Title: RHTO_05338 (Pumilio RNA binding protein), Rhodotorula toruloides [M7WLM7]

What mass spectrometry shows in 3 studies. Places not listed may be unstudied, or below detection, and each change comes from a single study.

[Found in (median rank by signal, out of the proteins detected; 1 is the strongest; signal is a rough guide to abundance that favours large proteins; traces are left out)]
• cultured cells | rank 660 of 2800 (3 studies, 440 to 790)

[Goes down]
• 120 h stationary phase vs 48 h exponential phase, in Rhodotorula toruloides cells grown on xylose in batch bioreactors: 1.7× (n=3)
• 168 h late stationary phase vs 48 h exponential phase, in Rhodotorula toruloides cells grown on xylose in batch bioreactors: 2.2× (n=3)